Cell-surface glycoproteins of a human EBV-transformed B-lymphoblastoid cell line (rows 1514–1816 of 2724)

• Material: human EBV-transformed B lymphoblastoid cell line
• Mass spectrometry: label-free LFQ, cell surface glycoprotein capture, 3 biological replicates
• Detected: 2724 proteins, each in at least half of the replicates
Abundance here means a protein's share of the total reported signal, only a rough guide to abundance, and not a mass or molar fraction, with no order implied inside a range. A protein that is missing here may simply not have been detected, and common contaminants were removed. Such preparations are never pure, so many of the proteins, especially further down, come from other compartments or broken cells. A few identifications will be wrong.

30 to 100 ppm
Aladin (AAAS): known location: nucleus and nuclear pore complex; Cytosolic acyl coenzyme A thioester hydrolase (ACOT7): known location: cytoplasm and cytosol; ADP-ribosylation factor 6 (ARF6): known location: cytoplasm and cytosol; Arginine and glutamate-rich protein 1 (ARGLU1): known location: nucleus and chromosome; ADP-ribosylation factor-like protein 6-interacting protein 4 (ARL6IP4): known location: nucleus and nucleolus; Sarcoplasmic/endoplasmic reticulum calcium ATPase 3 (ATP2A3): known location: nucleus and endoplasmic reticulum; V-type proton ATPase subunit d 1 (ATP6V0D1): known location: membrane and lysosome; V-type proton ATPase subunit H (ATP6V1H): known location: cytoplasmic vesicle and clathrin-coated vesicle membrane; 2-oxoisovalerate dehydrogenase subunit alpha, mitochondrial (BCKDHA): known location: mitochondrion; Heme A synthase COX15 (COX15): known location: mitochondrion.
Cleavage and polyadenylation specificity factor subunit 6 (CPSF6): known location: nucleus and nucleoplasm; Disco-interacting protein 2 homolog B (DIP2B): known location: cell projection and dendrite; Ephrin-B1 (EFNB1): known location: cell membrane and membrane raft; Interferon-induced, double-stranded RNA-activated protein kinase (EIF2AK2): known location: cytoplasm and nucleus; Acidic fibroblast growth factor intracellular-binding protein (FIBP): known location: nucleus and endomembrane system; Filamin-B (FLNB): known location: cytoplasm and cell cortex; Far upstream element-binding protein 1 (FUBP1): known location: nucleus; Inositol 1,4,5-trisphosphate-gated calcium channel ITPR2 (ITPR2): known location: endoplasmic reticulum and cytoplasmic vesicle; Cytosol aminopeptidase (LAP3): known location: cytoplasm; Leucine--tRNA ligase, mitochondrial (LARS2): known location: mitochondrion.
Galectin-3 (LGALS3): known location: cytoplasm and nucleus; Acyl-protein thioesterase 2 (LYPLA2): known location: cytoplasm; Small ribosomal subunit protein uS2m (MRPS2): known location: mitochondrion; NADH-ubiquinone oxidoreductase chain 5 (MT-ND5): known location: mitochondrion; Nuclear cap-binding protein subunit 1 (NCBP1): known location: nucleus and cytoplasm; NADH dehydrogenase [ubiquinone] 1 beta subcomplex subunit 8, mitochondrial (NDUFB8): known location: mitochondrion; Serine/threonine-protein kinase Nek9 (NEK9): known location: cytoplasm and nucleus; NPC intracellular cholesterol transporter 1 (NPC1): known location: late endosome membrane and lysosome; Ubiquitin thioesterase otulin (OTULIN): known location: cytoplasm; Phosphatidylinositol 4-kinase alpha (PI4KA): known location: cytoplasm and cell membrane.
DNA-directed RNA polymerases I and III subunit RPAC1 (POLR1C): known location: nucleus and nucleolus; DNA-directed RNA polymerases I, II, and III subunit RPABC3 (POLR2H): known location: nucleus and nucleolus; Serine/threonine-protein phosphatase PP1-beta catalytic subunit (PPP1CB): known location: cytoplasm and nucleus; Protein kinase C delta type (PRKCD): known location: cytoplasm and perinuclear region; Peptidyl-tRNA hydrolase 2, mitochondrial (PTRH2): known location: mitochondrion; Ras-related protein Rab-9A (RAB9A): known location: cell membrane and endoplasmic reticulum; Replication factor C subunit 4 (RFC4): known location: nucleus; Runt-related transcription factor 3 (RUNX3): known location: nucleus and cytoplasm; Sphingosine 1-phosphate receptor 1 (S1PR1): known location: cell membrane and endosome; Sphingosine 1-phosphate receptor 2 (S1PR2): known location: cell membrane.
Sentrin-specific protease 3 (SENP3): known location: nucleus and nucleolus; Sideroflexin-3 (SFXN3): known location: mitochondrion; Excitatory amino acid transporter 1 (SLC1A3): known location: cell membrane; SWI/SNF complex subunit SMARCC2 (SMARCC2): known location: nucleus; Proto-oncogene tyrosine-protein kinase Src (SRC): known location: cell membrane and mitochondrion; Signal transducer and activator of transcription 5A (STAT5A): known location: cytoplasm and nucleus; TAR DNA-binding protein 43 (TARDBP): known location: nucleus and cytoplasm; Dimethyladenosine transferase 2, mitochondrial (TFB2M): known location: mitochondrion; Mitochondrial import inner membrane translocase subunit TIM50 (TIMM50): known location: mitochondrion and nucleus; Toll-like receptor 1 (TLR1): known location: cell membrane and cytoplasmic vesicle.
Transmembrane protein 126A (TMEM126A): known location: mitochondrion; Protein disulfide-isomerase TMX3 (TMX3): known location: endoplasmic reticulum; Transformation/transcription domain-associated protein (TRRAP): known location: nucleus; Protein tweety homolog 2 (TTYH2): known location: cell membrane; Splicing factor U2AF 65 kDa subunit (U2AF2): known location: nucleus; CAAX prenyl protease 1 homolog (ZMPSTE24): known location: endoplasmic reticulum and nucleus.

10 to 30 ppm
ATP-binding cassette sub-family F member 3 (ABCF3); Acyl-coenzyme A thioesterase 2, mitochondrial (ACOT2/ACOT1): known location: mitochondrion; Actin-like protein 6A (ACTL6A): known location: nucleus; Alkyldihydroxyacetonephosphate synthase, peroxisomal (AGPS): known location: peroxisome; A-kinase anchor protein 8 (AKAP8): known location: nucleus and nucleolus; 4-trimethylaminobutyraldehyde dehydrogenase (ALDH9A1): known location: cytoplasm and cytosol; Alpha-1,3/1,6-mannosyltransferase ALG2 (ALG2): known location: endoplasmic reticulum; Annexin A11 (ANXA11): known location: cytoplasm and melanosome; Serine/threonine-protein kinase A-Raf (ARAF); ADP-ribosylation factor-like protein 8A (ARL8A): known location: late endosome membrane and lysosome; Armadillo repeat-containing protein 6 (ARMC6); Actin-related protein 2/3 complex subunit 1B (ARPC1B): known location: cytoplasm and cytoskeleton; ATPase family AAA domain-containing protein 2 (ATAD2): known location: nucleus; Endoplasmic reticulum transmembrane helix translocase (ATP13A1): known location: endoplasmic reticulum; Calcium-transporting ATPase type 2C member 1 (ATP2C1): known location: Golgi; Attractin (ATRN): known location: cell membrane and secreted.
BAG family molecular chaperone regulator 2 (BAG2); BRCA2 and CDKN1A-interacting protein (BCCIP): known location: nucleus and cytoplasm; Bone morphogenetic protein receptor type-1A (BMPR1A): known location: cell membrane and cell surface; Ribosome biogenesis protein BMS1 homolog (BMS1): known location: nucleus and nucleolus; Butyrophilin subfamily 3 member A2 (BTN3A2): known location: cell membrane; Caprin-1 (CAPRIN1): known location: cytoplasm and cytoplasmic ribonucleoprotein granule; Core-binding factor subunit beta (CBFB): known location: nucleus; C-C chemokine receptor type 9 (CCR9): known location: cell membrane; Immunoglobulin superfamily member 2 (CD101): known location: membrane; Cyclin-dependent kinase 11B (CDK11B/CDK11A): known location: cytoplasm and nucleus; Cyclin-dependent kinase 4 (CDK4): known location: cytoplasm and nucleus; Cyclin-dependent kinase 5 (CDK5): known location: cytoplasm and nucleus; Cell adhesion molecule CEACAM1 (CEACAM1): known location: cell membrane and lateral cell membrane; Choline/ethanolaminephosphotransferase 1 (CEPT1): known location: endoplasmic reticulum and nucleus; Chromodomain-helicase-DNA-binding protein 1 (CHD1): known location: nucleus and cytoplasm; Chitinase domain-containing protein 1 (CHID1): known location: secreted and lysosome.
Neural cell adhesion molecule L1-like protein (CHL1): known location: cell membrane and secreted; Ceroid-lipofuscinosis neuronal protein 6 (CLN6): known location: endoplasmic reticulum; Putative lipid scramblase CLPTM1 (CLPTM1): known location: membrane; Lipid scramblase CLPTM1L (CLPTM1L): known location: endoplasmic reticulum; 2-methoxy-6-polyprenyl-1,4-benzoquinol methylase, mitochondrial (COQ5): known location: mitochondrion; Coronin-1C (CORO1C): known location: cell membrane and cell projection; Copine-1 (CPNE1): known location: nucleus and cytoplasm; Cleavage and polyadenylation specificity factor subunit 4 (CPSF4): known location: nucleus; Cold shock domain-containing protein E1 (CSDE1): known location: cytoplasm and stress granule; CTP synthase 2 (CTPS2); RNA polymerase-associated protein CTR9 homolog (CTR9): known location: nucleus; Cullin-4A (CUL4A); Pre-mRNA-splicing factor CWC22 homolog (CWC22): known location: nucleus; Cytoplasmic FMR1-interacting protein 1 (CYFIP1): known location: cytoplasm and perinuclear region; Cysteinyl leukotriene receptor 1 (CYSLTR1): known location: cell membrane; Lipoamide acyltransferase component of branched-chain alpha-keto acid dehydrogenase complex, mitochondrial (DBT): known location: mitochondrion.
DDB1- and CUL4-associated factor 1 (DCAF1): known location: cytoplasm and nucleus; Discoidin, CUB and LCCL domain-containing protein 1 (DCBLD1): known location: membrane; Probable ATP-dependent RNA helicase DDX47 (DDX47): known location: nucleus and nucleolus; ATP-dependent RNA helicase DDX50 (DDX50): known location: nucleus and nucleolus; Probable ATP-dependent RNA helicase DDX56 (DDX56): known location: nucleus and nucleolus; Derlin-2 (DERL2): known location: endoplasmic reticulum; Deoxynucleotidyltransferase terminal-interacting protein 2 (DNTTIP2): known location: nucleus and nucleolus; Dihydropyrimidinase-related protein 2 (DPYSL2): known location: cytoplasm and cytosol; RNA/RNP complex-1-interacting phosphatase (DUSP11): known location: nucleus; 3-beta-hydroxysteroid-Delta(8),Delta(7)-isomerase (EBP): known location: endoplasmic reticulum and nucleus; Elongation factor 1-beta (EEF1B2); Translation initiation factor eIF2B subunit beta (EIF2B2): known location: cytoplasm and cytosol; Eukaryotic translation initiation factor 4 gamma 2 (EIF4G2); Engulfment and cell motility protein 1 (ELMO1): known location: cytoplasm and cell membrane; Elongin-C (ELOC): known location: nucleus; Endoplasmic reticulum membrane protein complex subunit 7 (EMC7): known location: endoplasmic reticulum.
Echinoderm microtubule-associated protein-like 4 (EML4): known location: cytoplasm and cytoskeleton; Bis(5'-adenosyl)-triphosphatase ENPP4 (ENPP4): known location: cell membrane; Protein 4.1 (EPB41): known location: cytoplasm and cytoskeleton; GTPase Era, mitochondrial (ERAL1): known location: mitochondrion; Endoplasmic reticulum lectin 1 (ERLEC1): known location: endoplasmic reticulum; RNA-binding protein EWS (EWSR1): known location: nucleus and cytoplasm; Exocyst complex component 2 (EXOC2): known location: midbody and midbody ring; Exocyst complex component 4 (EXOC4): known location: midbody and midbody ring; Flap endonuclease 1 (FEN1): known location: nucleus and nucleolus; Tyrosine-protein kinase Fyn (FYN): known location: cytoplasm and nucleus; UAP56-interacting factor (FYTTD1): known location: nucleus and nucleoplasm; Cyclin-G-associated kinase (GAK): known location: cytoplasm and perinuclear region; Transcriptional repressor p66-alpha (GATAD2A): known location: nucleus and chromosome; Gamma-glutamyl hydrolase (GGH): known location: secreted and extracellular space; GTPase IMAP family member 1 (GIMAP1): known location: endoplasmic reticulum and Golgi; GTPase IMAP family member 5 (GIMAP5): known location: lysosome and endosome.
Glycine dehydrogenase (decarboxylating), mitochondrial (GLDC): known location: mitochondrion; GMP synthase [glutamine-hydrolyzing] (GMPS): known location: cytoplasm and cytosol; Glycerol-3-phosphate dehydrogenase, mitochondrial (GPD2): known location: mitochondrion; Probable G-protein coupled receptor 132 (GPR132): known location: cell membrane; Glyoxylate reductase/hydroxypyruvate reductase (GRHPR); Gasdermin-E (GSDME): known location: cell membrane and cytoplasm; Glutathione S-transferase kappa 1 (GSTK1): known location: peroxisome; Glutathione S-transferase P (GSTP1): known location: cytoplasm and mitochondrion; General transcription factor 3C polypeptide 5 (GTF3C5): known location: nucleus; Histone H2A.V (H2AZ2/H2AZ1): known location: nucleus and chromosome; Histone H2B type 2-E (H2BC21/H2BC3/H2BC17/…): known location: nucleus and chromosome; Histone acetyltransferase type B catalytic subunit (HAT1): known location: nucleus and mitochondrion; Vigilin (HDLBP): known location: cytoplasm and nucleus; HLA class II histocompatibility antigen, DO alpha chain (HLA-DOA): known location: endosome membrane and lysosome; Integrator complex subunit 1 (INTS1): known location: nucleus; Importin-11 (IPO11): known location: cytoplasm and nucleus.
Importin-7 (IPO7): known location: cytoplasm and nucleus; Ubiquitin-like protein ISG15 (ISG15): known location: cytoplasm and secreted; T-cell immunomodulatory protein (ITFG1): known location: secreted and membrane; Integral membrane protein 2C (ITM2C): known location: lysosome and cell membrane; Inosine triphosphate pyrophosphatase (ITPA): known location: cytoplasm; Kinesin-1 heavy chain (KIF5B): known location: cytoplasm and cytoskeleton; Importin subunit alpha-5 (KPNA1): known location: cytoplasm and nucleus; Importin subunit alpha-4 (KPNA3): known location: cytoplasm and nucleus; L-2-hydroxyglutarate dehydrogenase, mitochondrial (L2HGDH): known location: mitochondrion; Tyrosine-protein kinase Lck (LCK): known location: cell membrane and cytoplasm; Lysosomal cobalamin transport escort protein LMBD1 (LMBRD1): known location: endoplasmic reticulum and lysosome; Leucine-rich repeat and calponin homology domain-containing protein 1 (LRCH1): known location: cytoplasm; Low-density lipoprotein receptor-related protein 6 (LRP6): known location: cell membrane and endoplasmic reticulum; Cell growth-regulating nucleolar protein (LYAR): known location: nucleus and nucleolus; m-AAA protease-interacting protein 1, mitochondrial (MAIP1): known location: mitochondrion; Microtubule-associated protein 1S (MAP1S): known location: nucleus and cytoplasm.
Dual specificity mitogen-activated protein kinase kinase 3 (MAP2K3); Mitogen-activated protein kinase kinase kinase 5 (MAP3K5/MAP3K15): known location: cytoplasm and endoplasmic reticulum; Microtubule-associated protein 4 (MAP4): known location: cytoplasm and cytoskeleton; Mitogen-activated protein kinase kinase kinase kinase 4 (MAP4K4): known location: cytoplasm; Muscleblind-like protein 1 (MBNL1/MBNL2): known location: nucleus and cytoplasm; Mucolipin-2 (MCOLN2): known location: cell membrane and late endosome membrane; Myocyte-specific enhancer factor 2C (MEF2C): known location: nucleus and cytoplasm; Mitofusin-2 (MFN2): known location: mitochondrion; Sodium-dependent lysophosphatidylcholine symporter 1 (MFSD2A): known location: cell membrane and endoplasmic reticulum; Large ribosomal subunit protein uL10m (MRPL10): known location: mitochondrion; Large ribosomal subunit protein uL2m (MRPL2): known location: mitochondrion; Small ribosomal subunit protein uS10m (MRPS10): known location: mitochondrion; Small ribosomal subunit protein uS14m (MRPS14): known location: mitochondrion; Small ribosomal subunit protein uS17m (MRPS17): known location: mitochondrion; Small ribosomal subunit protein mS40 (MRPS18B): known location: mitochondrion; Small ribosomal subunit protein bS21m (MRPS21): known location: mitochondrion.
Small ribosomal subunit protein mS25 (MRPS25): known location: mitochondrion; Large ribosomal subunit protein mL65 (MRPS30): known location: mitochondrion; Cytochrome c oxidase subunit 1 (MT-CO1): known location: mitochondrion; Poly(A) RNA polymerase, mitochondrial (MTPAP): known location: cytoplasm and mitochondrion; Unconventional myosin-If (MYO1F); NADH dehydrogenase [ubiquinone] 1 beta subcomplex subunit 11, mitochondrial (NDUFB11): known location: mitochondrion; NADH dehydrogenase [ubiquinone] 1 beta subcomplex subunit 3 (NDUFB3): known location: mitochondrion; NADH dehydrogenase [ubiquinone] 1 beta subcomplex subunit 6 (NDUFB6): known location: mitochondrion; NADH dehydrogenase [ubiquinone] 1 beta subcomplex subunit 7 (NDUFB7): known location: mitochondrion; Nuclear factor NF-kappa-B p100 subunit (NFKB2): known location: nucleus and cytoplasm; Protein Niban 1 (NIBAN1): known location: cytoplasm and membrane; 60S ribosome subunit biogenesis protein NIP7 homolog (NIP7): known location: nucleus and nucleolus; Nipped-B-like protein (NIPBL): known location: nucleus and chromosome; Nucleolar protein 6 (NOL6): known location: nucleus and nucleolus; H/ACA ribonucleoprotein complex subunit 3 (NOP10): known location: nucleus and nucleolus; Neurogenic locus notch homolog protein 2 (NOTCH2): known location: cell membrane and nucleus.
Sterol-4-alpha-carboxylate 3-dehydrogenase, decarboxylating (NSDHL): known location: endoplasmic reticulum and lipid droplet; Nuclear migration protein nudC (NUDC): known location: cytoplasm and cytoskeleton; Protein numb homolog (NUMB): known location: cell membrane and endosome membrane; UDP-N-acetylglucosamine--peptide N-acetylglucosaminyltransferase 110 kDa subunit (OGT): known location: nucleus and cytoplasm; Mitochondrial inner membrane protein OXA1L (OXA1L): known location: mitochondrion; Putative P2Y purinoceptor 10 (P2RY10): known location: cell membrane; Proliferation-associated protein 2G4 (PA2G4): known location: cytoplasm and nucleus; RNA polymerase II-associated factor 1 homolog (PAF1): known location: nucleus; Programmed cell death protein 6 (PDCD6): known location: endoplasmic reticulum and cytoplasmic vesicle; Pyruvate dehydrogenase protein X component, mitochondrial (PDHX): known location: mitochondrion; Pyridoxal-dependent decarboxylase domain-containing protein 1 (PDXDC1/PDXDC2P); Phosphoribosylformylglycinamidine synthase (PFAS): known location: cytoplasm; Phosphoglycerate mutase 1 (PGAM1/PGAM2); GPI-anchor transamidase component PIGS (PIGS): known location: endoplasmic reticulum; Phosphoinositide 3-kinase adapter protein 1 (PIK3AP1): known location: cytoplasm and cell membrane; Phosphatidylinositol 4,5-bisphosphate 3-kinase catalytic subunit delta isoform (PIK3CD): known location: cytoplasm.
Phosphatidylinositol 3-kinase regulatory subunit alpha (PIK3R1); Presequence protease, mitochondrial (PITRM1): known location: mitochondrion; Phospholipase A-2-activating protein (PLAA): known location: nucleus and cytoplasm; Urokinase-type plasminogen activator (PLAU): known location: secreted; 5'-3' exonuclease PLD4 (PLD4): known location: endoplasmic reticulum and Golgi; Proteolipid protein 2 (PLP2): known location: membrane; Phospholipid phosphatase 1 (PLPP1): known location: cell membrane and apical cell membrane; Protein PML (PML): known location: nucleus and nucleoplasm; DNA polymerase delta subunit 3 (POLD3): known location: cytoplasm and nucleus; Nuclear envelope pore membrane protein POM 121 (POM121): known location: nucleus and nuclear pore complex; Ribonucleases P/MRP protein subunit POP1 (POP1): known location: nucleus and nucleolus; Serine/threonine-protein phosphatase PP1-gamma catalytic subunit (PPP1CC): known location: cytoplasm and nucleus; Serine/threonine-protein phosphatase 6 regulatory subunit 1 (PPP6R1): known location: cytoplasm; Serine/threonine-protein phosphatase 6 regulatory subunit 3 (PPP6R3): known location: cytoplasm and nucleus; Peroxiredoxin-6 (PRDX6): known location: cytoplasm and lysosome; Pre-mRNA-splicing factor 38A (PRPF38A): known location: nucleus.
U4/U6 small nuclear ribonucleoprotein Prp4 (PRPF4): known location: nucleus; PC4 and SFRS1-interacting protein (PSIP1): known location: nucleus; 26S proteasome non-ATPase regulatory subunit 4 (PSMD4); Ras-related protein Rab-7L1 (RAB29): known location: cell membrane and cytoplasm; Ras-related protein Rap-2c (RAP2C): known location: cytoplasm and recycling endosome membrane; E3 ubiquitin-protein ligase RBBP6 (RBBP6): known location: nucleus and nucleolus; RNA-binding motif protein, X chromosome (RBMX/RBMXL1): known location: nucleus; RNA 3'-terminal phosphate cyclase-like protein (RCL1): known location: nucleus and nucleolus; Telomere-associated protein RIF1 (RIF1): known location: nucleus and chromosome; RNA-binding protein with serine-rich domain 1 (RNPS1): known location: nucleus and cytoplasm; Ribosomal protein uL24-like (RPL26L1); Small ribosomal subunit protein uS19 (RPS15): known location: cytoplasm; Small ribosomal subunit protein eS19 (RPS19): known location: cytoplasm and nucleus; Ribosomal protein S6 kinase alpha-1 (RPS6KA1): known location: nucleus and cytoplasm; Ribonucleoside-diphosphate reductase subunit M2 (RRM2): known location: cytoplasm and nucleus; Runt-related transcription factor 1 (RUNX1): known location: nucleus.
Protein S100-A8 (S100A8): known location: secreted and cytoplasm; Sec1 family domain-containing protein 1 (SCFD1): known location: cytoplasm and endoplasmic reticulum; Syntenin-1 (SDCBP): known location: cell junction and focal adhesion; Stromal cell-derived factor 2 (SDF2): known location: secreted; 45 kDa calcium-binding protein (SDF4): known location: Golgi and cytoplasm; Signal peptidase complex catalytic subunit SEC11C (SEC11C): known location: endoplasmic reticulum; Septin-2 (SEPTIN2): known location: cytoplasm and cytoskeleton; Septin-6 (SEPTIN6): known location: cytoplasm and cytoskeleton; Septin-7 (SEPTIN7): known location: cytoplasm and chromosome; Sideroflexin-4 (SFXN4): known location: mitochondrion; Paired amphipathic helix protein Sin3a (SIN3A): known location: nucleus and nucleolus; Solute carrier family 22 member 23 (SLC22A23): known location: membrane; Peroxisomal membrane protein PMP34 (SLC25A17): known location: cytoplasm and peroxisome; Mitochondrial glutathione transporter SLC25A40 (SLC25A40): known location: mitochondrion; Solute carrier family 2, facilitated glucose transporter member 6 (SLC2A6): known location: lysosome; Zinc transporter 7 (SLC30A7): known location: Golgi and cytoplasmic vesicle.
Solute carrier family 45 member 4 (SLC45A4): known location: membrane; Sodium/hydrogen exchanger 6 (SLC9A6): known location: endosome membrane and recycling endosome membrane; SWI/SNF-related matrix-associated actin-dependent regulator of chromatin subfamily A containing DEAD/H box 1 (SMARCAD1): known location: nucleus and chromosome; SWI/SNF-related matrix-associated actin-dependent regulator of chromatin subfamily B member 1 (SMARCB1): known location: nucleus; Synaptosomal-associated protein 23 (SNAP23): known location: cell membrane and synapse; U2 small nuclear ribonucleoprotein B'' (SNRPB2): known location: nucleus; Splicing regulatory glutamine/lysine-rich protein 1 (SREK1): known location: nucleus; Serine/arginine-rich splicing factor 6 (SRSF6): known location: nucleus; Serine/threonine-protein kinase 26 (STK26): known location: cytoplasm and Golgi; Transcription elongation factor SPT6 (SUPT6H): known location: nucleus; Phosphatidate cytidylyltransferase, mitochondrial (TAMM41): known location: mitochondrion; Transducin beta-like protein 3 (TBL3): known location: nucleus and nucleolus; Transforming growth factor beta receptor type 3 (TGFBR3): known location: cell membrane and secreted; Trans-Golgi network integral membrane protein 2 (TGOLN2): known location: cell membrane and Golgi; Transmembrane protein 200A (TMEM200A): known location: membrane; Transmembrane protein 214 (TMEM214): known location: endoplasmic reticulum.
Transportin-2 (TNPO2): known location: cytoplasm and nucleus; Torsin-1A (TOR1A): known location: endoplasmic reticulum and nucleus; Tropomyosin alpha-3 chain (TPM3): known location: cytoplasm and cytoskeleton; TNF receptor-associated factor 3 (TRAF3): known location: cytoplasm and endosome; E3 ubiquitin-protein ligase TRIP12 (TRIP12): known location: nucleus and nucleoplasm; Tubulin alpha-8 chain (TUBA8): known location: cytoplasm and cytoskeleton; Gamma-tubulin complex component 3 (TUBGCP3): known location: cytoplasm and cytoskeleton; E3 ubiquitin-protein ligase UBR5 (UBR5): known location: nucleus and cytoplasm; E3 ubiquitin-protein ligase UHRF1 (UHRF1): known location: nucleus; Nucleolar pre-ribosomal-associated protein 1 (URB1): known location: nucleus and nucleolus; Probable U3 small nucleolar RNA-associated protein 11 (UTP11): known location: nucleus and nucleolus; Vacuolar protein sorting-associated protein 35 (VPS35): known location: cytoplasm and membrane; Vacuolar protein sorting-associated protein 4A (VPS4A): known location: late endosome membrane and midbody; Wings apart-like protein homolog (WAPL): known location: nucleus and chromosome; WASH complex subunit 4 (WASHC4): known location: early endosome; Pre-mRNA-splicing factor SYF1 (XAB2): known location: nucleus.
Cytokine SCM-1 beta (XCL2/XCL1): known location: secreted; Endoribonuclease YbeY (YBEY): known location: nucleus; YTH domain-containing protein 1 (YTHDC1): known location: nucleus; Zinc finger CCCH domain-containing protein 11A (ZC3H11A): known location: nucleus; Zinc finger CCCH domain-containing protein 18 (ZC3H18): known location: nucleus; Zinc finger protein 384 (ZNF384): known location: nucleus; Zinc finger protein 574 (ZNF574): known location: nucleus.